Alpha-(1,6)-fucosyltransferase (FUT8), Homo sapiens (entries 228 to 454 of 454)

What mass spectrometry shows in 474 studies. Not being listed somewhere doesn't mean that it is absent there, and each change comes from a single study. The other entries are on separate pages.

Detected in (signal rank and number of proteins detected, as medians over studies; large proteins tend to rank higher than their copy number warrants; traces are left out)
- SaOS-2 cells  rank 4000 of 7000 (1 study)
- blood outgrowth endothelial cells  rank 4400 of 8300 (1 study)
- HepG2 cells  rank 4400 of 8200 (5 studies, 3000 to 5700)
- SKOV3-IP1 cells  rank 3800 of 6300 (1 study)
- NCI-H2030 cells  rank 3800 of 6200 (1 study)
- interventricular septum  rank 3600 of 5400 (1 study)
- patient-derived tumoroids  rank 3900 of 6600 (1 study)
- OCI-Ly1 cells  rank 4300 of 7900 (1 study)
- Panc 10.05 cells  rank 3600 of 5500 (1 study)
- double-positive cells  rank 3700 of 5800 (1 study)
- iPSC-derived neurons  rank 4200 of 7500 (4 studies, 3900 to 4800)
- SET-2 cells  rank 3800 of 5900 (1 study)
- HFF-1 cells  rank 4100 of 7200 (2 studies, 3100 to 5200)
- colorectal cancer organoids  rank 3900 of 6300 (2 studies, 3700 to 4100)
- KM12L4a cells  rank 3700 of 5600 (1 study)
- lung  rank 4900 of 9800 (2 studies, 3000 to 6700)
- HFFF-TERT fibroblasts (Homo sapiens with Human betaherpesvirus 5)  rank 4100 of 7000 (2 studies, 4100 to 4200)
- A431 cells  rank 4400 of 8000 (2 studies, 3500 to 5300)
- A375 cells  rank 4500 of 8000 (5 studies, 3200 to 4900)
- melanoma cells  rank 4300 of 7400 (1 study)
- white matter  rank 4200 of 6900 (1 study)
- synovial fibroblasts  rank 3900 of 6000 (1 study)
- colon goblet cells  rank 4200 of 6800 (1 study)
- THP-1 cells  rank 3900 of 6000 (5 studies, 2400 to 4200)
- 293T cells (Homo sapiens with Severe acute respiratory syndrome coronavirus 2)  rank 4400 of 7600 (1 study)
- intestinal epithelial cell monolayers  rank 3800 of 5500 (1 study)
- 293T cells  rank 4400 of 7600 (1 study)
- MIA PaCa-2 cells  rank 4500 of 7700 (2 studies, 4400 to 4500)
- SH-SY5Y cells  rank 4900 of 9400 (4 studies, 4300 to 5900)
- Huh7 cells (Homo sapiens with MERS coronavirus)  rank 4200 of 6900 (1 study)
- cultured cancer cells  rank 4700 of 8300 (1 study)
- Huh7 cells (Homo sapiens with Severe acute respiratory syndrome coronavirus 2)  rank 4500 of 7600 (1 study)
- SUM159PT cells  rank 4400 of 7200 (1 study)
- endothelial colony forming cells  rank 4700 of 8300 (1 study)
- HaCaT cells (Homo sapiens with Human alphaherpesvirus 1)  rank 3900 of 5800 (1 study)
- HCT116 cells  rank 4600 of 7800 (9 studies, middle half 3000 to 5200)
- exocrine pancreas  rank 4200 of 6700 (1 study)
- iPSC-derived midbrain dopaminergic neurons  rank 4300 of 6800 (2 studies, 4000 to 4500)
- luminal progenitor cells  rank 4000 of 5800 (1 study)
- DLD-1 cells  rank 4900 of 8900 (3 studies, 1300 to 4900)
- Huh7 cells (Homo sapiens with SARS coronavirus)  rank 4200 of 6500 (1 study)
- peripheral blood mononuclear cells  rank 4100 of 6300 (3 studies, 3100 to 4200)
- neural progenitor cells  rank 4600 of 7500 (2 studies, 4000 to 5100)
- NCI-H660 cells  rank 5100 of 9500 (1 study)
- MV4-11 cells  rank 4500 of 7400 (3 studies, 4400 to 5900)
- BJ-5ta cells  rank 4300 of 6400 (1 study)
- intestinal organoid monolayers (Homo sapiens with microbial community)  rank 4200 of 6300 (1 study)
- iPSC-derived macrophages  rank 5100 of 9100 (1 study)
- Ewing sarcoma cells  rank 4500 of 7300 (1 study)
- HaCaT cells  rank 4900 of 8400 (3 studies, 3500 to 5900)
- PANC-1 cells  rank 4900 of 8400 (3 studies, 4300 to 5500)
- HAP1 cells  rank 4600 of 7200 (7 studies, 3100 to 5800)
- SNU-423 cells  rank 4400 of 6600 (1 study)
- BLM cells  rank 4700 of 7700 (1 study)
- LNCaP cells  rank 4300 of 6300 (3 studies, 2700 to 4400)
- SK-MEL-28 cells  rank 5700 of 11000 (1 study)
- Huh7 cells  rank 5100 of 8700 (4 studies, 4500 to 6800)
- Jurkat cells  rank 4800 of 7500 (6 studies, 2800 to 5700)
- induced pluripotent stem cells  rank 4900 of 8000 (5 studies, 4400 to 6400)
- prostate cancer cells  rank 5000 of 8400 (2 studies, 3600 to 6400)
- skin tumor  rank 4500 of 6500 (1 study)
- T-ALL cells  rank 4800 of 7500 (1 study)
- liver sinusoidal endothelial cells  rank 4700 of 6800 (1 study)
- LS1034 cells  rank 5000 of 7900 (1 study)
- leukemic stem/progenitor cells  rank 5100 of 7800 (1 study)
- Mast97 cells  rank 5400 of 8700 (1 study)
- 1321N1 cells  rank 6000 of 11000 (1 study)
- NALM-6 cells  rank 5300 of 8100 (1 study)
- renal proximal tubular epithelial cells  rank 5200 of 7500 (1 study)
- LP-1 cells  rank 5400 of 8100 (1 study)
- MAST109 cells  rank 5600 of 8700 (1 study)
- mobilized peripheral blood CD34+ cells  rank 5500 of 8300 (1 study)
- HEK293T cells  rank 5900 of 9600 (3 studies, 3400 to 6700)
- SK-MEL-2 cells  rank 5600 of 8000 (1 study)
- T-REx-293 cells  rank 6200 of 8900 (1 study)

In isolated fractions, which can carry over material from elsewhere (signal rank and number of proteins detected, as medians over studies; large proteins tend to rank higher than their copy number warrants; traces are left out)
- PC-3 cells, membranes  rank 210 of 4600 (1 study)
- PC-3 cells, extracellular vesicles  rank 160 of 2100 (2 studies, 130 to 180)
- NCI-H358 cells in decellularized lung scaffold, extracellular matrix extract (Homo sapiens with Rattus norvegicus)  rank 260 of 3000 (1 study)
- P493-6 cells, membranes  rank 400 of 2700 (1 study)
- metastatic melanoma tissue, extracellular vesicles  rank 600 of 6000 (1 study)
- LAPC-4 cells, extracellular vesicles  rank 750 of 5600 (1 study)
- cerebral organoids, extracellular vesicles  rank 380 of 1300 (1 study)
- A549 cells, early endosomes (Homo sapiens with Influenza A virus)  rank 920 of 7400 (1 study)
- lung, extracellular vesicles  rank 470 of 1800 (1 study)
- SK-N-AS cells, plasma membrane  rank 920 of 4400 (1 study)
- colorectal cancer organoids, culture medium  rank 880 of 3700 (1 study)
- Kelly cells, plasma membrane  rank 860 of 3400 (1 study)
- glioblastoma cells, mitochondria-associated membranes  rank 1300 of 7500 (1 study)
- PNT2 cells, membranes  rank 880 of 3000 (1 study)
- NBL-S cells, plasma membrane  rank 1100 of 4800 (1 study)
- foreskin fibroblasts, nucleus  rank 1100 of 4500 (1 study)
- retinal pigment epithelium, mitochondria-enriched fraction  rank 1200 of 4100 (1 study)
- engineered vascular tissue, soluble extract  rank 1900 of 8100 (1 study)

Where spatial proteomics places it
- golgi apparatus  Flp-In 293 cells, U2OS cells, liver, HEK293 cells, SGBS adipocytes, THP-1 cells, CFBE41o- cells
- Golgi apparatus  U2OS cells, THP-1 cells, iNeurons, CFBE41o- cells

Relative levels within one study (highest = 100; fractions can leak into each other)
- thyroid cancer cells 100, pleura cancer cell lines 61, central nervous system cancer cell lines 54, stomach cancer cell lines 50, down to prostate cancer cell lines 22
- MCF7 cells 100, LCC2 cells 55, HCC1954 cells 40, BT-549 cells 40, down to HCC1569 cells 23
- MCF7 cells 100, HCC1143 cells 57, HCC1419 cells 51, SUM149PT cells 37, down to T47D cells 21
- MDA-MB-231 cells 100, MDA-MB-453 cells 94, SUM185PE cells 51, BT-549 cells 48, down to HCC1599 cells 28
- foreskin fibroblasts 100, embryoid bodies 76, induced pluripotent stem cells 27
- embryoid bodies 100, foreskin fibroblasts 48, embryonic stem cells 29
- NALM-16 cells 100, COG-LL-332h cells 90, BE-13 cells 84, COG-LL-356h cells 78, down to 380 cells 37
- SU.86.86 cells 100, COR-L24 cells 31, TT cells 26, KYSE-270 cells 23
- PNT2 cells membranes 100, Caco-2 cells membranes 91
- RPE1 cells 100, U2OS cells 62, HCT116 cells 25, HEK293T cells 23
- MCF7 cells 100, NCI-H1975 cells 71, LPS141 cells 42, NCI-H2030 cells 31, down to K562 cells 10
- SW1990 cells 100, HPAC cells 86, Panc 10.05 cells 55, PANC-1 cells 25, down to AsPC-1 cells 3
- MCF7 cells 100, U2OS cells 80, GAMG cells 62, Jurkat cells 32, down to RKO cells 6
- SNU-387 cells 100, SNU-182 cells 36, PH5CH cells 32, HepG2 cells 21, down to HuH-1 cells 1
- fractions of HEK293T cells: REEP5-positive ER membrane vesicles 100, microsomes 40, whole 13
- fractions of HEK293T cells: SEC61b-positive ER membrane vesicles 100, microsomes 19, whole 9
- fractions of MDA-MB-231 cells: motile vesicles 100, large extracellular vesicles 44, blebbisomes 23, small extracellular vesicles 12

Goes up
- osteogenic induction for 14 days vs growth medium (day 0), mock control cells — human ASC/TERT1 adipose-derived mesenchymal stem cells carrying an empty vector — 2-fold (n=3)
- EBV infection (7 days) vs uninfected — primary B cells isolated from human peripheral blood and cultured — 1.3-fold (n=3)
- EBV infection (14 days) vs uninfected — primary B cells isolated from human peripheral blood and cultured — 1.9-fold (n=3)
- EBV infection (28 days) vs uninfected — primary B cells isolated from human peripheral blood and cultured — 2.6-fold (n=3)
- adipogenic differentiation (14 days) vs undifferentiated — human bone marrow-derived mesenchymal stromal cells expanded in culture — 4.1-fold (n=5)
- tazemetostat vs DMSO, wild-type HIV-1 infection — human CD4+ T cells infected in vitro with wild-type HIV-1 — 1.7-fold (n=6)
- day 25 vs day 0 of differentiation — human cerebral organoids derived from stem cells — 1.5-fold (n=4)
- day 43 vs day 0 of differentiation — human cerebral organoids derived from stem cells — 1.4-fold (n=4)
- day 70 vs day 0 of differentiation — human cerebral organoids derived from stem cells — 1.5-fold (n=4)
- day 120 vs day 0 of differentiation — human cerebral organoids derived from stem cells — 1.4-fold (n=4)
- colon tumour vs non-tumour mucosa — extracellular vesicles isolated from the interstitium of human colon tissue — 2.3-fold (n=10)
- inflamed Crohn's disease vs non-IBD control — colon mucosa from surgical resections of humans — 2.3-fold (n=8)
- cortical organoids (IDMA medium) vs undifferentiated iPSCs — 10-week cortical organoids differentiated from human induced pluripotent stem cells vs human induced pluripotent stem cells (UCLiOO017-A-1 line) — 13-fold (n=3)
- cortical organoids (BrainPhys medium) vs undifferentiated iPSCs — 10-week cortical organoids differentiated from human induced pluripotent stem cells vs human induced pluripotent stem cells (UCLiOO017-A-1 line) — 12-fold (n=3)
- FBL knockdown vs scrambled control, 96 h — cultured human cells — 1.6-fold (n=3)
- embryoid bodies vs iPSCs — embryoid bodies differentiated from human hi12 iPSCs vs human hi12 induced pluripotent stem cells — 2.7-fold (n=3)
- embryoid body differentiation vs undifferentiated stem cells — embryoid bodies differentiated from human HS980 embryonic stem cells vs human HS980 embryonic stem cells — 3.4-fold (n=3)
- YRDC knockdown vs control knockdown, both in high threonine medium — human GSC456 glioblastoma stem cells — 1.4-fold (n=4)
- SDHA knockout vs control — human HEK293 cells — 1.7-fold (n=3)
- chronic heat stress 39 °C for 4 days vs 37 °C, wild type — human HEK293T cells — 1.5-fold (n=3)
- chronic heat stress 39 °C for 4 days vs 37 °C, Hsp90α knockout — human HEK293T cells — 2-fold (n=3)
- chronic heat stress 39 °C for 1 day vs 37 °C, Hsp90β knockout — human HEK293T cells — 1.7-fold (n=3)
- chronic heat stress 39 °C for 4 days vs 37 °C, Hsp90β knockout — human HEK293T cells — 2.1-fold (n=3)
- MARCHF6 knockout vs non-targeting control — human HEK293T cells — 1.3-fold (n=3)
- Torin2 (24 h) vs DMSO — human HMC3 microglial cells — 2-fold (n=3)
- LYN knockout vs wild type — secreted proteins in serum-free conditioned medium of human HS-5 bone marrow stromal cells — quantified only in LYN KO (n=3)
- miR-940 overexpression vs control pre-miR transfection — human HT-1080 fibrosarcoma cells — 1.9-fold (n=4)
- PHD2 and GSTP1 double knockout vs control — human HT29 colorectal cancer cells — 1.5-fold (n=3)
- 10 µM DUBTAC A1 (48 h) vs DMSO — human Huh7 cells — 1.9-fold (n=3)
- replicative senescent vs proliferative, both ATP-supplemented — NP-40-insoluble fraction of human IMR90 lung fibroblasts — 1.6-fold (n=4)
- induced hepatocytes vs iPSCs, both control — induced hepatocytes differentiated from human iPSCs in culture vs human induced pluripotent stem cells — 4.6-fold (n=5)
- Ngn2-induced neurons (18 days) vs hiPSCs — human hiPSC-derived Ngn2-induced neurons vs human hiPSCs — 3.3-fold (n=2)
- day 2 vs day 0 of neuronal differentiation — H9 human embryonic stem cells differentiating into induced neurons by NGN2 induction — 1.5-fold (n=2)
- day 4 vs day 0 of neuronal differentiation — H9 human embryonic stem cells differentiating into induced neurons by NGN2 induction — 2.2-fold (n=2)
- day 6 vs day 0 of neuronal differentiation — H9 human embryonic stem cells differentiating into induced neurons by NGN2 induction — 2.1-fold (n=2)
- day 8 vs day 0 of neuronal differentiation — H9 human embryonic stem cells differentiating into induced neurons by NGN2 induction — 2.5-fold (n=2); this study has 3 more such comparisons
- ATG12 knockout vs wild type — human H9 embryonic stem cell-derived induced neurons at day 20 of differentiation — 1.4-fold (n=4)
- day 7 of neuronal induction vs undifferentiated iPSCs — human iPSC-derived cells carrying doxycycline-inducible NGN2, cultured feeder-free — 2.1-fold (n=3)
- day 14 of neuronal induction vs undifferentiated iPSCs — human iPSC-derived cells carrying doxycycline-inducible NGN2, cultured feeder-free — 2.8-fold (n=3)
- day 17 of differentiation vs day 0 — human induced pluripotent stem cells differentiated into keratinocytes in culture — 4.2-fold (n=5)
- day 3 of neuronal differentiation vs undifferentiated iPSCs — human KOLF2.1J iPSCs differentiated into neurons in culture — 2.6-fold (n=5)
- day 7 of neuronal differentiation vs undifferentiated iPSCs — human KOLF2.1J iPSCs differentiated into neurons in culture — 5.1-fold (n=5)
- day 10 of neuronal differentiation vs undifferentiated iPSCs — human KOLF2.1J iPSCs differentiated into neurons in culture — 3.8-fold (n=5)
- day 14 of neuronal differentiation vs undifferentiated iPSCs — human KOLF2.1J iPSCs differentiated into neurons in culture — 4-fold (n=5); this study has 2 more such comparisons
- day 4 of differentiation vs day 0 iPSCs — human Ff-I01 iPSCs differentiated into hepatocyte-like cells in 2D culture — 3.7-fold (n=2)
- day 7 of differentiation vs day 0 iPSCs — human Ff-I01 iPSCs differentiated into hepatocyte-like cells in 2D culture — 3.1-fold (n=3)
- day 9 of differentiation vs day 0 iPSCs — human Ff-I01 iPSCs differentiated into hepatocyte-like cells in 2D culture — 3.7-fold (n=3)
- day 11 of differentiation vs day 0 iPSCs — human Ff-I01 iPSCs differentiated into hepatocyte-like cells in 2D culture — 3.9-fold (n=3); this study has 3 more such comparisons
- erdafitinib-resistant vs parental — human JMSU1 bladder cancer cells — 1.5-fold (n=3)
- chronic BRAF-inhibitor resistant vs parental, both DMSO-treated — human K029A melanoma cells — 2.9-fold (n=3)
- compound T (48 h) vs DMSO — human LNCaP cells — 2-fold (n=3)
- lung tumor vs normal tumor-adjacent tissue — lung tissue of non-small cell lung cancer patients — 1.7-fold (n=25)
- CL1-5 cell line vs CL1-0 cell line — membrane proteins from human lung adenocarcinoma cell lines — 7.5-fold (n=3)
- long-term estrogen-deprived (LTED) vs parental, both serum-starved and unstimulated — human MCF7 breast cancer cells — 8.8-fold (n=3)
- long-term estrogen-deprived (LTED) cells in their own estrogen-free medium vs parental cells in normal medium — human MCF7 breast cancer cells — 11-fold (n=3)
- long-term estrogen deprivation vs parental regular medium — human MCF7 breast cancer cells — 12-fold (n=3)
- MDA-MB-231 triple-negative breast cancer cells vs non-tumorigenic MCF-10A cells — human MDA-MB-231 breast cancer cells vs human MCF-10A breast epithelial cells — 4.2-fold (n=9)
- DOT1L inhibitor plus EZH2 inhibitor vs DMSO — human OCI-Ly8 diffuse large B cell lymphoma cells — 1.9-fold (n=4)
- 500 nM brequinar (7 days) vs DMSO — human PaTu-8902 pancreatic cancer cells — 1.4-fold (n=3)
- PC3 prostate cancer cells vs benign RWPE-1 cells, both in MEM — human PC3 prostate cancer cells vs human RWPE-1 benign prostate epithelial cells — 5.6-fold (n=3)
- fragile X syndrome vs control — neurons differentiated from human pluripotent stem cells — 1.7-fold (n=4)
- day 3 vs day 0 of neuronal induction, 2D culture — human ReNcell neural stem cells differentiated into neurons — 1.6-fold (n=2)
- day 8 vs day 0 of neuronal induction, 2D culture — human ReNcell neural stem cells differentiated into neurons — 1.4-fold (n=2)
- CDS2 knockout vs control sgRNA — human SK-MEL-2 melanoma cells — 2-fold (n=4)
- VZV infection (22 h) vs uninfected — human SK-N-BE2 neuroblastoma cells — 1.6-fold (n=4)
- 500 nM decitabine vs untreated — human SKOV3-IP1 ovarian cancer cells — 1.6-fold (n=3)
- 4 days vs 0 min of differentiation — human pluripotent stem cells differentiating into cerebral organoids — 1.4-fold (n=4)
- 8 days vs 0 min of differentiation — human pluripotent stem cells differentiating into cerebral organoids — 1.5-fold (n=4)
- DOT1L inhibitor plus EZH2 inhibitor vs DMSO — human SU-DHL-6 diffuse large B cell lymphoma cells — 1.5-fold (n=4)
- hypoxia vs normoxia, both at pH 6.4 — human SW1222 colorectal cancer cells — 1.5-fold (n=3)
- acidic pH 6.4 vs pH 7.4, both in hypoxia — human SW1222 colorectal cancer cells — 1.6-fold (n=3)
- chronic vs acute stimulation at day 6 — in vitro stimulated primary human T cells — 1.8-fold (n=3)
- chronic vs acute stimulation at day 8 — in vitro stimulated primary human T cells — 2.5-fold (n=3)
- 40 nM bis-HTE-dd-cGAMP for 18 h vs untreated — human THP-1 monocytic cells — 1.6-fold (n=4)
- PMA-differentiated M0 macrophages vs undifferentiated THP-1 monocytes — PMA-differentiated human THP-1 macrophages vs human THP-1 cells — 1.6-fold (n=3)
- 2% DMSO vs N2B27 medium without DMSO — human naive pluripotent stem cells differentiated in 2D culture toward trophectoderm — 2-fold
- CPSF6 knockdown vs non-silencing control, both at 39 °C — human U-2 OS osteosarcoma cells — 1.9-fold (n=4)

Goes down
- adrenocortical tumour vs normal adrenal tissue — adrenal gland tissue from children — 1.9-fold (n=32)
- gefitinib-resistant HCC827/GR vs parental HCC827 — human HCC827 lung adenocarcinoma cells — 3.6-fold (n=3)
- BRG1 knockout after 8 months vs early time point — human HCT116 colorectal cancer cells — 1.4-fold (n=2)
- miR-34a vs negative control siRNA — human HEK293T cells — 1.3-fold (n=5)
- abasic-modified miR-34a vs negative control siRNA — human HEK293T cells — 1.3-fold (n=5)
- Inflachromene (5 days) vs untreated — proliferative early-passage human IMR90 lung fibroblasts — 1.8-fold (n=3)
- iPSC 201B7 vs parental dermal fibroblasts — human induced pluripotent stem cells 201B7 vs human dermal fibroblasts HDF1388 in culture — 2.7-fold (n=3)
- pro-fibrotic conditions (no bFGF, higher seeding density) vs control (bFGF) — decellularized extracellular matrix deposited by iPSC-derived cardiac fibroblasts — 5.3-fold (n=3)
- passage 0 vs day 17 of differentiation — human induced pluripotent stem cells differentiated into keratinocytes in culture — 2.3-fold (n=5)
- pitavastatin plus GGPP vs pitavastatin alone, in BRAF-inhibitor resistant cells — human K029A melanoma cells — 1.4-fold (n=3)
- differentiation day 1 (24 h) vs proliferating myoblasts (day -1) — immortalized human KM155C25 skeletal muscle satellite cells — 1.4-fold (n=3)
- large cell neuroendocrine carcinoma vs adenocarcinoma — early-stage non-small cell lung cancer tumours — 1.3-fold (n=10)
- palbociclib (7 days) vs DMSO — serum-free culture medium of human MDA-MB-231 breast cancer cells — 1.4-fold (n=3)
- long-term zinc treatment vs untreated — human PC-3 prostate cancer cells — 6.4-fold (n=3)
- 12 h after enzymatic dissociation vs undissociated monolayer — human induced pluripotent stem cell-derived retinal pigment epithelium monolayers — 1.4-fold (n=3)
- 48 h after enzymatic dissociation vs undissociated monolayer — human induced pluripotent stem cell-derived retinal pigment epithelium monolayers — 1.7-fold (n=3)
- rosiglitazone vs DMSO (8 days) — in vitro differentiated human SGBS adipocytes — 1.8-fold (n=3)
- 10 µM TBBPA vs DMSO (8 days) — in vitro differentiated human SGBS adipocytes — 1.7-fold (n=4)
- 10 µM TBBPS vs DMSO (8 days) — in vitro differentiated human SGBS adipocytes — 1.6-fold (n=4)
- 10 µM TCBPS vs DMSO (8 days) — in vitro differentiated human SGBS adipocytes — 1.9-fold (n=4)
- 10 µM L41 (72 h) vs untreated — human U251 glioblastoma cells — 1.6-fold (n=3)
- 32 °C vs 37 °C in CPSF6 knockdown cells — human U-2 OS osteosarcoma cells — 1.9-fold (n=4)
- H2O2 (20 min) vs untreated — chromatin fraction of human U2OS cells — 1.7-fold (n=4)
- TBXT-inhibiting DARPin D4 vs control DARPin E3_5, both with IGFBP3 knockout — human UM-Chor1 chordoma cells expressing Cas9 — 1.5-fold (n=3)

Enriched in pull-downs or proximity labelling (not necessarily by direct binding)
- TMEM192-3xHA vs TMEM192-2xFLAG IP, in parental cells — lysosome immunoprecipitations from human 293T cells expressing tagged TMEM192 — quantified only in PAR HA LysoIP (n=4)

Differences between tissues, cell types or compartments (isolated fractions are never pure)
- late vs early endosomes, infected without amphotericin B — Homo sapiens A549 cells — 3.8-fold lower (n=3)
- primary adipocytes vs stromal vascular fraction — Homo sapiens — 3.3-fold lower (n=7)
- membrane/organelle fraction vs cytosol, resting cells — Homo sapiens CD4+ T cells — 3.2-fold higher (n=3)
- isolated cerebral vessels vs bulk cortical tissue — cortical brain tissue of healthy adult humans — 1.7-fold higher (n=4)
- fibroblasts vs iPSCs — Homo sapiens — 3.7-fold higher (n=3)
- foreskin fibroblasts vs H9 embryonic stem cells — Homo sapiens — 1.5-fold higher (n=3)
- foreskin fibroblasts vs HS980 embryonic stem cells — Homo sapiens — 1.7-fold higher (n=3)
- nuclear vs cytoplasmic fraction, mock-infected — Homo sapiens foreskin fibroblasts — 7.8-fold higher (n=3)
- nuclear fraction vs cytoplasmic fraction — Homo sapiens HEK293F cells — quantified only in nucleus input (n=4)
- HepG2 cells vs PH5CH hepatocytes — Homo sapiens — 1.6-fold lower (n=3)
- MoVes vs small EVs — extracellular vesicles from human MDA-MB-231 breast cancer cells — 8.8-fold higher (n=3)
- ductal organoids vs exocrine tissue — Homo sapiens — 5.6-fold higher (n=2)
- skull vs vertebra — Homo sapiens — 1.5-fold higher (n=15)